Title: Glycine max LOC100500691 4-hydroxy-4-methyl-2-oxoglutarate aldolase [A0A0R0FDV1]

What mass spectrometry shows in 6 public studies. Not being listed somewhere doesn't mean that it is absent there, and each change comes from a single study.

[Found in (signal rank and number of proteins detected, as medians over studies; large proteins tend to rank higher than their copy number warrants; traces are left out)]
alternative protein food	no. 780 of 4300 (1 study)
miso (microbial community with Glycine max)	no. 450 of 1200 (1 study)
radicle	no. 770 of 3100 (1 study)
leaf	no. 1300 of 1900 (3 studies, 690 to 1600)